Proteins of mouse cardiac mitochondria [1-221 of 886]

Mitochondria were isolated from the hearts of adult mice that had received either trimethylamine N-oxide (TMAO) or PBS through an implanted infusion pump for two weeks. Both groups are combined here. TMAO is made when the liver oxidizes trimethylamine, which gut microbes produce from dietary choline, and raised blood levels are linked to heart failure. Proteins were separated by SDS-PAGE, digested in gel and identified by tandem mass spectrometry.

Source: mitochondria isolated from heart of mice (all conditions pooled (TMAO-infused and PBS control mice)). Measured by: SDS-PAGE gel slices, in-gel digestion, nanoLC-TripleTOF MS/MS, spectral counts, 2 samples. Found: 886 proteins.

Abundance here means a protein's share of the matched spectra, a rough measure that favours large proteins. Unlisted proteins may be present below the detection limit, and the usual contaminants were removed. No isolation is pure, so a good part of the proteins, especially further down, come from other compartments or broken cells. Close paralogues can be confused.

| gene | accession | protein name | amount (%) | annotated in |
| --- | --- | --- | --- | --- |
| Atp5f1b | P56480 | ATP synthase F(1) complex catalytic subunit beta, mitochondrial | 3.9 | mitochondrion |
| Atp5f1a | Q03265 | ATP synthase F(1) complex subunit alpha, mitochondrial | 3.1 | mitochondrion and cell membrane |
| Slc25a4 | P48962 | ADP/ATP translocase 1 | 1.5 | mitochondrion and membrane |
| Atp5po | Q9DB20 | ATP synthase peripheral stalk subunit OSCP, mitochondrial | 1.3 | mitochondrion |
| Aco2 | Q99KI0 | Aconitate hydratase, mitochondrial | 1.3 | mitochondrion |
| Hadha | Q8BMS1 | Trifunctional enzyme subunit alpha, mitochondrial | 1.3 | mitochondrion |
| Mdh2 | P08249 | Malate dehydrogenase, mitochondrial | 1.3 | mitochondrion |
| Idh2 | P54071 | Isocitrate dehydrogenase [NADP], mitochondrial | 1.3 | mitochondrion |
| Mtco2 | P00405 | Cytochrome c oxidase subunit 2 | 1.1 | mitochondrion |
| Cox4i1 | P19783 | Cytochrome c oxidase subunit 4 isoform 1, mitochondrial | 1.1 | mitochondrion |
| Acaa2 | Q8BWT1 | 3-ketoacyl-CoA thiolase, mitochondrial | 1 | mitochondrion |
| Ckmt2 | Q6P8J7 | Creatine kinase S-type, mitochondrial | 1 | mitochondrion |
| Hadhb | Q99JY0 | Trifunctional enzyme subunit beta, mitochondrial | 0.97 | mitochondrion and endoplasmic reticulum |
| Got2 | P05202 | Aspartate aminotransferase, mitochondrial | 0.91 | mitochondrion and cell membrane |
| Cox5b | P19536 | Cytochrome c oxidase subunit 5B, mitochondrial | 0.88 | mitochondrion |
| Acadvl | P50544 | Very long-chain specific acyl-CoA dehydrogenase, mitochondrial | 0.84 | mitochondrion |
| Uqcrc1 | Q9CZ13 | Cytochrome b-c1 complex subunit 1, mitochondrial | 0.82 | mitochondrion |
| Cox6c | Q9CPQ1 | Cytochrome c oxidase subunit 6C | 0.8 | mitochondrion |
| Cs | Q9CZU6 | Citrate synthase, mitochondrial | 0.74 | mitochondrion |
| Ndufs1 | Q91VD9 | NADH-ubiquinone oxidoreductase 75 kDa subunit, mitochondrial | 0.72 | mitochondrion |
| Uqcrc2 | Q9DB77 | Cytochrome b-c1 complex subunit 2, mitochondrial | 0.7 | mitochondrion |
| Etfb | Q9DCW4 | Electron transfer flavoprotein subunit beta | 0.69 | mitochondrion |
| Ogdh | Q60597 | 2-oxoglutarate dehydrogenase complex component E1 | 0.67 | mitochondrion and nucleus |
| Atp5pb | Q9CQQ7 | ATP synthase peripheral stalk subunit b, mitochondrial | 0.67 | mitochondrion |
| Etfa | Q99LC5 | Electron transfer flavoprotein subunit alpha, mitochondrial | 0.67 | mitochondrion |
| Atp2a2 | O55143 | Sarcoplasmic/endoplasmic reticulum calcium ATPase 2 | 0.66 | endoplasmic reticulum and sarcoplasmic reticulum membrane |
| Hspd1 | P63038 | 60 kDa heat shock protein, mitochondrial | 0.64 | mitochondrion |
| Sdhb | Q9CQA3 | Succinate dehydrogenase [ubiquinone] iron-sulfur subunit, mitochondrial | 0.62 | mitochondrion |
| Acadl | P51174 | Long-chain specific acyl-CoA dehydrogenase, mitochondrial | 0.61 | mitochondrion |
| Uqcrb | Q9D855 | Cytochrome b-c1 complex subunit 7 | 0.59 | mitochondrion |
| Uqcrfs1 | Q9CR68 | Cytochrome b-c1 complex subunit Rieske, mitochondrial | 0.56 | mitochondrion |
| Vdac1 | Q60932 | Non-selective voltage-gated ion channel VDAC1 | 0.55 | mitochondrion and cell membrane |
| Atp5pd | Q9DCX2 | ATP synthase peripheral stalk subunit d, mitochondrial | 0.53 | mitochondrion |
| Atp5me | Q06185 | ATP synthase F(0) complex subunit e, mitochondrial | 0.53 | mitochondrion |
| Hspa9 | P38647 | Stress-70 protein, mitochondrial | 0.51 | mitochondrion and nucleus |
| Sucla2 | Q9Z2I9 | Succinate--CoA ligase [ADP-forming] subunit beta, mitochondrial | 0.51 | mitochondrion |
| Ndufv2 | Q9D6J6 | NADH dehydrogenase [ubiquinone] flavoprotein 2, mitochondrial | 0.5 | mitochondrion |
| Acadm | P45952 | Medium-chain specific acyl-CoA dehydrogenase, mitochondrial | 0.5 | mitochondrion |
| Ndufa7 | Q9Z1P6 | NADH dehydrogenase [ubiquinone] 1 alpha subcomplex subunit 7 | 0.49 | mitochondrion |
| Mb | P04247 | Myoglobin | 0.49 | cytoplasm and sarcoplasm |
| Immt | Q8CAQ8 | MICOS complex subunit Mic60 | 0.49 | mitochondrion |
| Fh | P97807 | Fumarate hydratase, mitochondrial | 0.47 | mitochondrion and cytoplasm |
| Ndufa13 | Q9ERS2 | NADH dehydrogenase [ubiquinone] 1 alpha subcomplex subunit 13 | 0.47 | mitochondrion and nucleus |
| Ndufa12 | Q7TMF3 | NADH dehydrogenase [ubiquinone] 1 alpha subcomplex subunit 12 | 0.46 | mitochondrion |
| Acat1 | Q8QZT1 | Acetyl-CoA acetyltransferase, mitochondrial | 0.46 | mitochondrion |
| Pdha1 | P35486 | Pyruvate dehydrogenase E1 component subunit alpha, somatic form, mitochondrial | 0.46 | mitochondrion |
| Pdhb | Q9D051 | Pyruvate dehydrogenase E1 component subunit beta, mitochondrial | 0.46 | mitochondrion |
| Cyc1 | Q9D0M3 | Cytochrome c1, heme protein, mitochondrial | 0.46 | mitochondrion |
| Atp5f1c | Q91VR2 | ATP synthase F(1) complex subunit gamma, mitochondrial | 0.45 | mitochondrion |
| Oxct1 | Q9D0K2 | Succinyl-CoA:3-ketoacid coenzyme A transferase 1, mitochondrial | 0.45 | mitochondrion |
| Ndufs2 | Q91WD5 | NADH dehydrogenase [ubiquinone] iron-sulfur protein 2, mitochondrial | 0.45 | mitochondrion |
| Ndufv1 | Q91YT0 | NADH dehydrogenase [ubiquinone] flavoprotein 1, mitochondrial | 0.44 | mitochondrion |
| Cox6b1 | P56391 | Cytochrome c oxidase subunit 6B1 | 0.44 | mitochondrion |
| Decr1 | Q9CQ62 | 2,4-dienoyl-CoA reductase [(3E)-enoyl-CoA-producing], mitochondrial | 0.44 | mitochondrion |
| Ech1 | O35459 | Delta(3,5)-Delta(2,4)-dienoyl-CoA isomerase, mitochondrial | 0.44 | mitochondrion and peroxisome |
| Etfdh | Q921G7 | Electron transfer flavoprotein-ubiquinone oxidoreductase, mitochondrial | 0.44 | mitochondrion |
| Cox5a | P12787 | Cytochrome c oxidase subunit 5A, mitochondrial | 0.44 | mitochondrion |
| Ndufa4 | Q62425 | Cytochrome c oxidase subunit NDUFA4 | 0.43 | mitochondrion |
| Lrpprc | Q6PB66 | Leucine-rich PPR motif-containing protein, mitochondrial | 0.43 | mitochondrion and nucleus |
| Slc25a3 | Q8VEM8 | Solute carrier family 25 member 3 | 0.43 | mitochondrion |
| Myl2 | P51667 | Myosin regulatory light chain 2, ventricular/cardiac muscle isoform | 0.42 | cytoplasm and myofibril |
| Ctsd | P18242 | Cathepsin D | 0.42 | lysosome and melanosome |
| Atp5mf | P56135 | ATP synthase F(0) complex subunit f, mitochondrial | 0.42 | mitochondrion |
| Idh3a | Q9D6R2 | Isocitrate dehydrogenase [NAD] subunit alpha, mitochondrial | 0.41 | mitochondrion |
| Myh6 | Q02566 | Myosin-6 | 0.41 | cytoplasm and myofibril |
| Aldh2 | P47738 | Aldehyde dehydrogenase, mitochondrial | 0.41 | mitochondrion |
| Cycs | P62897 | Cytochrome c, somatic | 0.4 | mitochondrion |
| Sdha | Q8K2B3 | Succinate dehydrogenase [ubiquinone] flavoprotein subunit, mitochondrial | 0.39 | mitochondrion |
| Acsl1 | P41216 | Long-chain-fatty-acid--CoA ligase 1 | 0.38 | mitochondrion and peroxisome |
| Ndufb6 | Q3UIU2 | NADH dehydrogenase [ubiquinone] 1 beta subcomplex subunit 6 | 0.38 | mitochondrion |
| Echs1 | Q8BH95 | Enoyl-CoA hydratase, mitochondrial | 0.38 | mitochondrion |
| Eci1 | P42125 | Enoyl-CoA delta isomerase 1, mitochondrial | 0.38 | mitochondrion |
| Acta2 | P62737 | Actin, aortic smooth muscle | 0.38 | cytoplasm and cytoskeleton |
| Atp5mg | Q9CPQ8 | ATP synthase F(0) complex subunit g, mitochondrial | 0.38 | mitochondrion |
| Acox1 | Q9R0H0 | Peroxisomal acyl-coenzyme A oxidase 1 | 0.37 | peroxisome |
| Hadh | Q61425 | Hydroxyacyl-coenzyme A dehydrogenase, mitochondrial | 0.37 | mitochondrion and nucleus |
| Dlat | Q8BMF4 | Dihydrolipoyllysine-residue acetyltransferase component of pyruvate dehydrogenase complex, mitochondrial | 0.37 | mitochondrion |
| Trim72 | Q1XH17 | Tripartite motif-containing protein 72 | 0.37 | cell membrane and sarcolemma |
| Scp2 | P32020 | Sterol carrier protein 2 | 0.36 | cytoplasm and peroxisome |
| Idh3b | Q91VA7 | Isocitrate dehydrogenase | 0.36 |  |
| Tufm | Q8BFR5 | Elongation factor Tu, mitochondrial | 0.36 | mitochondrion |
| Dld | O08749 | Dihydrolipoyl dehydrogenase, mitochondrial | 0.35 | mitochondrion and nucleus |
| Slc25a11 | Q9CR62 | Mitochondrial 2-oxoglutarate/malate carrier protein | 0.34 | mitochondrion |
| Gatd3 | Q9D172 | Glutamine amidotransferase-like class 1 domain-containing protein 3, mitochondrial | 0.34 | mitochondrion |
| Prdx5 | P99029 | Peroxiredoxin-5, mitochondrial | 0.34 | mitochondrion and cytoplasm |
| Nipsnap2 | O55126 | Protein NipSnap homolog 2 | 0.34 | mitochondrion and cytoplasm |
| Sod2 | P09671 | Superoxide dismutase [Mn], mitochondrial | 0.34 | mitochondrion |
| Alb | P07724 | Albumin | 0.33 | secreted |
| Uqcrq | Q9CQ69 | Cytochrome b-c1 complex subunit 8 | 0.33 | mitochondrion |
| Ndufs3 | Q9DCT2 | NADH dehydrogenase [ubiquinone] iron-sulfur protein 3, mitochondrial | 0.33 | mitochondrion |
| Phb1 | P67778 | Prohibitin 1 | 0.33 | mitochondrion and nucleus |
| Ndufb7 | Q9CR61 | NADH dehydrogenase [ubiquinone] 1 beta subcomplex subunit 7 | 0.32 | mitochondrion |
| Ndufb9 | Q9CQJ8 | NADH dehydrogenase [ubiquinone] 1 beta subcomplex subunit 9 | 0.32 | mitochondrion |
| Acads | Q07417 | Short-chain specific acyl-CoA dehydrogenase, mitochondrial | 0.32 | mitochondrion |
| Cpt2 | P52825 | Carnitine O-palmitoyltransferase 2, mitochondrial | 0.32 | mitochondrion |
| Gstk1 | Q9DCM2 | Glutathione S-transferase kappa 1 | 0.31 | mitochondrion |
| Ndufa9 | Q9DC69 | NADH dehydrogenase [ubiquinone] 1 alpha subcomplex subunit 9, mitochondrial | 0.31 | mitochondrion |
| Ndufb10 | Q9DCS9 | NADH dehydrogenase [ubiquinone] 1 beta subcomplex subunit 10 | 0.31 | mitochondrion |
| Nnt | Q61941 | NAD(P) transhydrogenase, mitochondrial | 0.31 | mitochondrion |
| Slc25a12 | Q8BH59 | Electrogenic aspartate/glutamate antiporter SLC25A12, mitochondrial | 0.3 | mitochondrion |
| Dlst | Q9D2G2 | Dihydrolipoyllysine-residue succinyltransferase component of 2-oxoglutarate dehydrogenase complex, mitochondrial | 0.28 | mitochondrion and nucleus |
| Ndufa10 | Q99LC3 | NADH dehydrogenase [ubiquinone] 1 alpha subcomplex subunit 10, mitochondrial | 0.28 | mitochondrion |
| Ndufs7 | Q9DC70 | NADH dehydrogenase [ubiquinone] iron-sulfur protein 7, mitochondrial | 0.28 | mitochondrion |
| Cat | P24270 | Catalase | 0.28 | peroxisome |
| Ndufb8 | Q9D6J5 | NADH dehydrogenase [ubiquinone] 1 beta subcomplex subunit 8, mitochondrial | 0.27 | mitochondrion |
| Hsdl2 | Q2TPA8 | Hydroxysteroid dehydrogenase-like protein 2 | 0.26 | peroxisome and mitochondrion |
| Crat | P47934 | Carnitine O-acetyltransferase | 0.26 | endoplasmic reticulum and peroxisome |
| Aldh6a1 | Q9EQ20 | Methylmalonate-semialdehyde/malonate-semialdehyde dehydrogenase [acylating], mitochondrial | 0.26 | mitochondrion |
| Ndufa6 | Q9CQZ5 | NADH dehydrogenase [ubiquinone] 1 alpha subcomplex subunit 6 | 0.26 | mitochondrion |
| Ndufs8 | Q8K3J1 | NADH dehydrogenase [ubiquinone] iron-sulfur protein 8, mitochondrial | 0.26 | mitochondrion |
| Ndufc2 | Q9CQ54 | NADH dehydrogenase [ubiquinone] 1 subunit C2 | 0.26 | mitochondrion |
| Ivd | Q9JHI5 | Isovaleryl-CoA dehydrogenase, mitochondrial | 0.26 | mitochondrion |
| Fabp3 | P11404 | Fatty acid-binding protein, heart | 0.25 | cytoplasm |
| Uqcr10 | Q8R1I1 | Cytochrome b-c1 complex subunit 9 | 0.25 | mitochondrion |
| Ndufa8 | Q9DCJ5 | NADH dehydrogenase [ubiquinone] 1 alpha subcomplex subunit 8 | 0.25 | mitochondrion |
| Srl | Q7TQ48 | Sarcalumenin | 0.25 | sarcoplasmic reticulum lumen and sarcoplasmic reticulum membrane |
| Ndufa5 | Q9CPP6 | NADH dehydrogenase [ubiquinone] 1 alpha subcomplex subunit 5 | 0.24 | mitochondrion |
| Atp1a1 | Q8VDN2 | Sodium/potassium-transporting ATPase subunit alpha-1 | 0.24 | cell membrane and basolateral cell membrane |
| Acot13 | Q9CQR4 | Acyl-coenzyme A thioesterase 13 | 0.24 | cytoplasm and cytosol |
| Suclg1 | Q9WUM5 | Succinate--CoA ligase [ADP/GDP-forming] subunit alpha, mitochondrial | 0.23 | mitochondrion |
| Vdac2 | Q60930 | Non-selective voltage-gated ion channel VDAC2 | 0.23 | mitochondrion and membrane |
| Idh3g | P70404 | Isocitrate dehydrogenase [NAD] subunit gamma 1, mitochondrial | 0.23 | mitochondrion |
| Hsd17b4 | P51660 | Peroxisomal multifunctional enzyme type 2 | 0.23 | peroxisome |
| Vwa8 | Q8CC88 | von Willebrand factor A domain-containing protein 8 | 0.22 | mitochondrion |
| Cox7a1 | P56392 | Cytochrome c oxidase subunit 7A1, mitochondrial | 0.22 | mitochondrion |
| Ndufb4 | Q9CQC7 | NADH dehydrogenase [ubiquinone] 1 beta subcomplex subunit 4 | 0.22 | mitochondrion |
| Ndufb5 | Q9CQH3 | NADH dehydrogenase [ubiquinone] 1 beta subcomplex subunit 5, mitochondrial | 0.22 | mitochondrion |
| Opa1 | P58281 | Dynamin-like GTPase OPA1, mitochondrial | 0.22 | mitochondrion |
| Atp5mk | Q78IK2 | ATP synthase F(0) complex subunit k, mitochondrial | 0.22 | mitochondrion |
| Prdx3 | P20108 | Thioredoxin-dependent peroxide reductase, mitochondrial | 0.21 | mitochondrion and cytoplasm |
| Phb2 | O35129 | Prohibitin-2 | 0.21 | mitochondrion and cytoplasm |
| Acot2 | Q9QYR9 | Acyl-coenzyme A thioesterase 2, mitochondrial | 0.21 | mitochondrion |
| Chchd3 | Q9CRB9 | MICOS complex subunit Mic19 | 0.2 | mitochondrion and cytoplasm |
| Hspe1 | Q64433 | 10 kDa heat shock protein, mitochondrial | 0.2 | mitochondrion |
| Hbb-bs | A8DUK4 | Beta-globin | 0.2 |  |
| Ephx2 | P34914 | Bifunctional epoxide hydrolase 2 | 0.2 | cytoplasm and peroxisome |
| Slc25a20 | Q9Z2Z6 | Mitochondrial carnitine/acylcarnitine carrier protein | 0.2 | mitochondrion |
| Pcca | Q91ZA3 | Propionyl-CoA carboxylase alpha chain, mitochondrial | 0.19 | mitochondrion |
| Ndufa2 | Q9CQ75 | NADH dehydrogenase [ubiquinone] 1 alpha subcomplex subunit 2 | 0.19 | mitochondrion |
| Aifm1 | Q9Z0X1 | Apoptosis-inducing factor 1, mitochondrial | 0.19 | mitochondrion and cytoplasm |
| Ndufb11 | O09111 | NADH dehydrogenase [ubiquinone] 1 beta subcomplex subunit 11, mitochondrial | 0.18 | mitochondrion |
| Ndufb3 | Q9CQZ6 | NADH dehydrogenase [ubiquinone] 1 beta subcomplex subunit 3 | 0.18 | mitochondrion |
| Gapdh | P16858 | Glyceraldehyde-3-phosphate dehydrogenase | 0.18 | cytoplasm and cytosol |
| Hk1 | P17710 | Hexokinase-1 | 0.18 | mitochondrion and cytoplasm |
| Slc25a13 | Q9QXX4 | Electrogenic aspartate/glutamate antiporter SLC25A13, mitochondrial | 0.18 | mitochondrion |
| Ak3 | Q9WTP7 | GTP:AMP phosphotransferase AK3, mitochondrial | 0.18 | mitochondrion |
| Hspa5 | P20029 | Endoplasmic reticulum chaperone BiP | 0.18 | endoplasmic reticulum and melanosome |
| Hibch | Q8QZS1 | 3-hydroxyisobutyryl-CoA hydrolase, mitochondrial | 0.17 | mitochondrion |
| Acaa1a | Q921H8 | 3-ketoacyl-CoA thiolase A, peroxisomal | 0.17 | peroxisome |
| Coq8a | Q60936 | Atypical kinase COQ8A, mitochondrial | 0.17 | mitochondrion |
| Coq9 | Q8K1Z0 | Ubiquinone biosynthesis protein COQ9, mitochondrial | 0.17 | mitochondrion |
| Samm50 | Q8BGH2 | Sorting and assembly machinery component 50 homolog | 0.17 | mitochondrion and cytoplasm |
| Glud1 | P26443 | Glutamate dehydrogenase 1, mitochondrial | 0.17 | mitochondrion and endoplasmic reticulum |
| Myl3 | P09542 | Myosin light chain 3 | 0.17 |  |
| Atp5pf | P97450 | ATP synthase peripheral stalk subunit F6, mitochondrial | 0.17 | mitochondrion |
| Apoo | Q9DCZ4 | MICOS complex subunit Mic26 | 0.17 | mitochondrion and endoplasmic reticulum |
| Cisd1 | Q91WS0 | CDGSH iron-sulfur domain-containing protein 1 | 0.16 | mitochondrion |
| Mtatp8 | P03930 | ATP synthase F(0) complex subunit 8 | 0.16 | mitochondrion |
| Fabp4 | P04117 | Fatty acid-binding protein, adipocyte | 0.16 | cytoplasm and nucleus |
| Cryab | P23927 | Alpha-crystallin B chain | 0.16 | cytoplasm and cytosol |
| Acss1 | Q99NB1 | Acetyl-coenzyme A synthetase 2-like, mitochondrial | 0.16 | mitochondrion |
| Mdh1 | P14152 | Malate dehydrogenase, cytoplasmic | 0.16 | cytoplasm and cytosol |
| Ogdhl | E9Q7L0 | 2-oxoglutarate dehydrogenase-like, mitochondrial | 0.16 |  |
| Hsd17b10 | O08756 | 3-hydroxyacyl-CoA dehydrogenase type-2 | 0.16 | mitochondrion |
| Cd36 | Q08857 | Platelet glycoprotein 4 | 0.16 | cell membrane and apical cell membrane |
| Casq2 | O09161 | Calsequestrin-2 | 0.16 | sarcoplasmic reticulum lumen |
| Ndufs5 | Q99LY9 | NADH dehydrogenase [ubiquinone] iron-sulfur protein 5 | 0.16 | mitochondrion |
| Ndufab1 | Q9CR21 | Acyl carrier protein, mitochondrial | 0.15 | mitochondrion |
| Dbt | P53395 | Lipoamide acyltransferase component of branched-chain alpha-keto acid dehydrogenase complex, mitochondrial | 0.15 | mitochondrion |
| Hibadh | Q99L13 | 3-hydroxyisobutyrate dehydrogenase, mitochondrial | 0.15 | mitochondrion |
| Acad12 | D3Z7X0 | Acyl-Coenzyme A dehydrogenase family, member 12 | 0.15 |  |
| Lonp1 | Q8CGK3 | Lon protease homolog, mitochondrial | 0.15 | mitochondrion |
| Atp5f1e | P56382 | ATP synthase F(1) complex subunit epsilon, mitochondrial | 0.14 | mitochondrion |
| Slc25a5 | P51881 | ADP/ATP translocase 2 | 0.14 | mitochondrion and membrane |
| Fam162a | Q9D6U8 | Protein FAM162A | 0.14 | mitochondrion |
| Cox6a2 | P43023 | Cytochrome c oxidase subunit 6A2, mitochondrial | 0.14 | mitochondrion |
| Pln | P61014 | Phospholamban | 0.14 | endoplasmic reticulum and sarcoplasmic reticulum membrane |
| Atp5f1d | Q9D3D9 | ATP synthase F(1) complex subunit delta, mitochondrial | 0.14 | mitochondrion |
| Ak2 | Q9WTP6 | Adenylate kinase 2, mitochondrial | 0.14 | mitochondrion |
| Ndufs6 | P52503 | NADH dehydrogenase [ubiquinone] iron-sulfur protein 6, mitochondrial | 0.14 | mitochondrion |
| Ndufs4 | Q9CXZ1 | NADH dehydrogenase [ubiquinone] iron-sulfur protein 4, mitochondrial | 0.14 | mitochondrion |
| Ctsb | P10605 | Cathepsin B | 0.14 | lysosome and melanosome |
| Pccb | Q99MN9 | Propionyl-CoA carboxylase beta chain, mitochondrial | 0.13 | mitochondrion |
| Atp5mj | P56379 | ATP synthase F(0) complex subunit j, mitochondrial | 0.13 | mitochondrion |
| Cpt1b | Q924X2 | Carnitine O-palmitoyltransferase 1, muscle isoform | 0.13 | mitochondrion |
| Apool | Q78IK4 | MICOS complex subunit Mic27 | 0.13 | mitochondrion |
| Uqcrh | P99028 | Cytochrome b-c1 complex subunit 6, mitochondrial | 0.13 | mitochondrion |
| Dhrs4 | Q99LB2 | Dehydrogenase/reductase SDR family member 4 | 0.13 | peroxisome |
| Trap1 | Q9CQN1 | Heat shock protein 75 kDa, mitochondrial | 0.13 | mitochondrion |
| Aldoa | P05064 | Fructose-bisphosphate aldolase A | 0.13 | cytoplasm and myofibril |
| Letm1 | Q9Z2I0 | Mitochondrial proton/calcium exchanger protein | 0.13 | mitochondrion |
| Prdx1 | P35700 | Peroxiredoxin-1 | 0.13 | cytoplasm |
| Tpi1 | P17751 | Triosephosphate isomerase | 0.13 | cytoplasm |
| Ehd2 | Q8BH64 | EH domain-containing protein 2 | 0.12 | cell membrane and membrane |
| Eci2 | Q9WUR2 | Enoyl-CoA delta isomerase 2 | 0.12 | mitochondrion and peroxisome |
| Ppif | Q99KR7 | Peptidyl-prolyl cis-trans isomerase F, mitochondrial | 0.12 | mitochondrion |
| Ckm | P07310 | Creatine kinase M-type | 0.12 | cytoplasm |
| Mccc2 | Q3ULD5 | Methylcrotonoyl-CoA carboxylase beta chain, mitochondrial | 0.12 | mitochondrion |
| Mtx2 | O88441 | Metaxin-2 | 0.12 | mitochondrion |
| Macrod1 | Q922B1 | ADP-ribose glycohydrolase MACROD1 | 0.12 | nucleus |
| Bcat2 | O35855 | Branched-chain-amino-acid aminotransferase, mitochondrial | 0.12 | mitochondrion |
| Hspa8 | P63017 | Heat shock cognate 71 kDa protein | 0.12 | cytoplasm and melanosome |
| Tnni3 | P48787 | Troponin I, cardiac muscle | 0.12 |  |
| Tubb4b | P68372 | Tubulin beta-4B chain | 0.12 | cytoplasm and cytoskeleton |
| Anxa6 | P14824 | Annexin A6 | 0.12 | cytoplasm and melanosome |
| Mpc2 | Q9D023 | Mitochondrial pyruvate carrier 2 | 0.12 | mitochondrion |
| Vdac3 | Q60931 | Non-selective voltage-gated ion channel VDAC3 | 0.11 | mitochondrion and membrane |
| Aldh4a1 | Q8CHT0 | Delta-1-pyrroline-5-carboxylate dehydrogenase, mitochondrial | 0.11 | mitochondrion |
| Eno3 | P21550 | Beta-enolase | 0.11 | cytoplasm |
| Pygm | Q9WUB3 | Glycogen phosphorylase, muscle form | 0.11 |  |
| Anxa2 | P07356 | Annexin A2 | 0.11 | secreted and extracellular space |
| Psap | Q61207 | Prosaposin | 0.11 | secreted and lysosome |
| Tomm22 | Q9CPQ3 | Mitochondrial import receptor subunit TOM22 homolog | 0.11 | mitochondrion |
| Mccc1 | Q99MR8 | Methylcrotonoyl-CoA carboxylase subunit alpha, mitochondrial | 0.11 | mitochondrion |
| Mlycd | Q99J39 | Malonyl-CoA decarboxylase, mitochondrial | 0.11 | cytoplasm and mitochondrion |
| Suclg2 | Q9Z2I8 | Succinate--CoA ligase [GDP-forming] subunit beta, mitochondrial | 0.11 | mitochondrion |
| Tmem65 | Q4VAE3 | Transmembrane protein 65 | 0.11 | cell membrane and mitochondrion |
| Mpc1 | P63030 | Mitochondrial pyruvate carrier 1 | 0.1 | mitochondrion |
| Pdk2 | Q9JK42 | [Pyruvate dehydrogenase (acetyl-transferring)] kinase isozyme 2, mitochondrial | 0.1 | mitochondrion |
| Coq10a | E9Q3H6 | Coenzyme Q-binding protein COQ10 homolog B, mitochondrial | 0.1 |  |
| Oat | P29758 | Ornithine aminotransferase, mitochondrial | 0.1 | mitochondrion |

The top of the list is made up of ATP synthase subunits, citric acid cycle enzymes, respiratory chain complexes and fatty acid beta-oxidation enzymes such as the trifunctional protein and the long-chain acyl-CoA dehydrogenases, as expected for heart muscle, which relies on fatty acids for fuel. Mitochondrial creatine kinase (Ckmt2), which passes energy to the cytosol as phosphocreatine, is also prominent. Myoglobin and the sarcoplasmic reticulum calcium pump SERCA2 are also near the top, which shows that this is a crude fraction that carries cytosolic and reticulum material. Values are each protein's share of all spectra, not absolute amounts. The two replicates are duplicate runs of the same samples.